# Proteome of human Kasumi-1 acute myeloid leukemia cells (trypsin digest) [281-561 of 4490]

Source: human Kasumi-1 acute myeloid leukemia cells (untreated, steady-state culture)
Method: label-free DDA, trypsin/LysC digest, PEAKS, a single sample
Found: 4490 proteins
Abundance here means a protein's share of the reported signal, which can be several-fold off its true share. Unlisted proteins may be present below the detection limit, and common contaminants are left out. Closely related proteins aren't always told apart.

rank	gene	share (ppm)
281	AIMP1	710
282	TOP2B	710
283	MCCC1	700
284	GBE1	700
285	CAT	700
286	SPN	700
287	TOP1	690
288	EIF6	690
289	SF3A1	690
290	GATD3	680
291	NAT10	670
292	PSMC2	670
293	CCAR2	670
294	EIF3G	670
295	PGLS	670
296	ITGB1	660
297	ABCE1	660
298	PRDX3	660
299	CAPN1	660
300	PHGDH	660
301	CDK1	660
302	AARS1	650
303	EIF2S2	640
304	RAC2	640
305	RBM39	640
306	GARS1	640
307	PHB1	640
308	THRAP3	640
309	HNRNPH3	630
310	PFKL	630
311	SF3B1	630
312	RUVBL1	630
313	FKBP1A	620
314	UQCRC1	620
315	TXNDC5	620
316	ATP2A2	620
317	USP14	620
318	TOP2A	620
319	ACTR3	610
320	NSF	610
321	PLIN3	610
322	SNU13	610
323	HADH	610
324	PDHB	610
325	PRDX4	600
326	HNRNPAB	590
327	EIF4H	590
328	SF3B3	590
329	ATIC	580
330	RAB14	580
331	RPL34	580
332	KHDRBS1	580
333	EIF2S1	570
334	ATP5F1A	570
335	RPL13A	570
336	DHX15	570
337	ATP5F1C	570
338	HMGN1	570
339	CALM2	560
340	ADH5	560
341	RPL35	560
342	AHSA1	560
343	CDC37	560
344	COPB1	560
345	PSMC5	550
346	UBE2N	550
347	SH3BGRL	550
348	EIF3C	550
349	ACAA2	550
350	RPS26	550
351	G3BP1	550
352	PSMD6	550
353	WDR1	540
354	VDAC3	540
355	U2AF1	540
356	ITGA4	540
357	PSMC6	540
358	EIF5B	540
359	MARCKSL1	540
360	MRPL12	530
361	SF3B2	530
362	STOML2	530
363	BCAP31	530
364	GOT2	530
365	PRPF19	530
366	YWHAZ	520
367	COPA	520
368	VAMP8	520
369	ALCAM	520
370	SEMA4D	520
371	UQCRC2	510
372	LONP1	510
373	PYGB	510
374	QARS1	510
375	AIFM1	510
376	TBL1XR1	510
377	RAVER1	500
378	LMNB2	500
379	YWHAG	500
380	HINT1	500
381	TXNL1	500
382	BCLAF1	500
383	CHORDC1	490
384	SRM	490
385	VARS1	480
386	FBL	480
387	COX4I1	480
388	VPS35	480
389	H2AC21	480
390	ALDOA	480
391	XPO1	480
392	TTLL12	480
393	RPN2	470
394	PSMB7	460
395	PLXNB2	460
396	PCK2	460
397	SNRPE	460
398	SRP9	460
399	PSME3	460
400	PDE4D	460
401	GRB2	460
402	MTDH	460
403	HUWE1	460
404	DNAJC9	460
405	IGF2BP3	460
406	RANGAP1	460
407	CHD4	460
408	TUBB6	450
409	CKAP5	440
410	ATP5PF	440
411	UBA2	440
412	PSMA3	440
413	SUPT16H	440
414	LYAR	430
415	CA2	430
416	NDUFA8	430
417	SFPQ	430
418	COPG1	430
419	MYO1G	430
420	EEF1D	430
421	ACO2	420
422	CNPY2	420
423	SERPINB6	420
424	APRT	420
425	SRSF7	420
426	LETM1	420
427	SAMSN1	420
428	PSMC3	420
429	GNB1	410
430	PFDN6	410
431	SNRPA1	410
432	RPL18A	410
433	PFDN2	410
434	EIF3F	410
435	TPP2	410
436	CBX3	410
437	SMC2	400
438	TMX1	400
439	CTSD	400
440	KIF5B	400
441	NAP1L4	400
442	ADK	400
443	ATP5ME	400
444	GRHPR	400
445	FLNA	390
446	RPS17	390
447	KPNA2	390
448	DEK	390
449	NUP210	390
450	IGF2BP2	390
451	ERH	390
452	RPA1	380
453	PDCD5	380
454	LAP3	380
455	TRA2B	380
456	PGAM5	380
457	PNN	380
458	DKC1	380
459	TAOK3	380
460	OXCT1	380
461	PSAT1	380
462	NUCB2	380
463	DDX23	380
464	COX7A2	380
465	CDK6	370
466	SDHA	370
467	BAZ1B	370
468	EIF4G2	370
469	RAB5C	370
470	DNAJB1	370
471	RRM1	370
472	UGP2	370
473	COX5B	370
474	CYCS	370
475	SLC1A5	360
476	MTPN	360
477	EIF3I	360
478	PA2G4	360
479	MAPRE1	360
480	PABPN1	360
481	PNP	350
482	PAK2	350
483	PGAM1	350
484	ENSA	350
485	EIF3L	350
486	MTA2	350
487	NPEPPS	350
488	EEA1	350
489	GAA	350
490	TMEM109	350
491	DOCK2	350
492	HMGN5	350
493	HEATR1	340
494	ARPC1B	340
495	PSMB6	340
496	MAT2A	340
497	PSMC4	340
498	DDB1	340
499	ACIN1	340
500	SEC24C	340
501	CCAR1	340
502	SLC7A5	340
503	PRDX5	340
504	SF3A3	330
505	LRRC47	330
506	TMED10	330
507	RPL37A	330
508	SRP68	330
509	LASP1	330
510	TPT1	330
511	GNL3	330
512	NHERF1	330
513	HNRNPA0	330
514	BZW2	320
515	RPS15	320
516	MAP4	320
517	DDX46	320
518	NUP93	320
519	ATP5F1D	320
520	DLAT	320
521	IPO5	320
522	SNRNP70	310
523	ARPC2	310
524	NAA15	310
525	ATP6V1A	310
526	PSMB1	310
527	COPB2	310
528	OXSR1	310
529	SARNP	310
530	PKM	310
531	VAPA	300
532	SRI	300
533	TUBB4B	300
534	DDX18	300
535	DRG1	300
536	SART3	300
537	FAU	300
538	COTL1	300
539	SET	300
540	SAE1	300
541	ATP5PD	300
542	GMFG	300
543	RANBP2	290
544	GNG5	290
545	FUS	290
546	PSMA2	290
547	TCEA1	290
548	H1-10	290
549	IPO7	290
550	CNP	280
551	POLDIP3	280
552	RPL38	280
553	YWHAH	280
554	ABCF2	280
555	NIT2	280
556	CSK	280
557	ACSL4	280
558	C1QBP	280
559	BLMH	280
560	DCTN1	280
561	MACROH2A1	280